Title: FLOT1 (Flotillin-1), Sus scrofa

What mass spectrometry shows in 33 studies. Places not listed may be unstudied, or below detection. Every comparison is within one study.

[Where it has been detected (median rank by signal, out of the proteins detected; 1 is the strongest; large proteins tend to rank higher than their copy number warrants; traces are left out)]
- anterior pituitary cells  #550 of 6400 (1 study)
- caudate nucleus  #550 of 5100 (1 study)
- monocyte-derived macrophages  #110 of 170 (1 study)
- cerebral cortex  #620 of 4600 (1 study)
- monocyte-derived macrophages (Sus scrofa with Suid alphaherpesvirus 1)  #140 of 200 (1 study)
- endometrium  #710 of 5100 (1 study)
- lung  #540 of 2800 (2 studies, 480 to 610)
- glomerulus  #400 of 1400 (1 study)
- longissimus dorsi muscle  #780 of 5100 (1 study)
- monocyte-derived macrophages (Sus scrofa with African swine fever virus)  #190 of 270 (1 study)
- right atrium  #910 of 5200 (1 study)
- lung lower lobe  #740 of 3200 (1 study)
- granulosa cells  #810 of 3700 (2 studies, 720 to 890)
- lung upper lobe  #750 of 2900 (1 study)
- airway leukocytes  #720 of 2400 (1 study)
- left atrium  #1100 of 5200 (1 study)
- right ventricle  #1100 of 5000 (1 study)
- lung  #1100 of 4200 (2 studies, 1100 to 1200)
- pancreas  #1400 of 6500 (2 studies, 1200 to 1600)
- heart  #740 of 1400 (1 study)
- kidney  #1300 of 3300 (1 study)
- left ventricle  #1600 of 5000 (1 study)
- muscle satellite cells  #1200 of 2700 (1 study)
- pancreatic ductal organoids  #2200 of 8300 (1 study)
- fermented sausage (Sus scrofa with Lactococcus lactis)  #1200 of 1900 (1 study)
- adenohypophysis  #1400 of 2600 (1 study)
- artery  #1300 of 2100 (1 study)
- liver  #2200 of 5600 (1 study)
- peripheral blood mononuclear cells  #1600 of 2800 (1 study)
- WSL cells  #1800 of 3300 (2 studies, 1600 to 2000)
- skeletal muscle  #1700 of 3000 (1 study)
- heart  #1500 of 2400 (1 study)
- breast  #1500 of 2200 (1 study)
- heart left ventricle  #1900 of 3500 (1 study)

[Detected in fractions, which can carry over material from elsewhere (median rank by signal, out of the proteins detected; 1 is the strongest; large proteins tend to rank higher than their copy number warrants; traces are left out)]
- gastric parietal cells, stimulation-associated vesicles  #340 of 2400 (1 study)
- gastric parietal cells, tubulovesicles  #410 of 2400 (1 study)
- seminal plasma, extracellular vesicles  #440 of 1800 (1 study)

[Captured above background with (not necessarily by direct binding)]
- CP204L-GFP pull-down vs GFP alone, both mock-infected [GFP-trap pull-downs from wild boar lung WSL cells stably expressing GFP or CP204L-GFP]: 3.1x (n=3)
- VPS39-GFP pull-down vs GFP alone, uninfected [anti-GFP pull-downs from porcine WSL lung-derived cells expressing VPS39-GFP vs anti-GFP pull-downs from porcine WSL lung-derived cells expressing GFP]: 6.4x (n=3)
- VPS39-GFP pull-down vs GFP alone, ASFV-infected [anti-GFP pull-downs from porcine WSL lung-derived cells expressing VPS39-GFP vs anti-GFP pull-downs from porcine WSL lung-derived cells expressing GFP]: quantified only in VPS39 ASFV (n=4)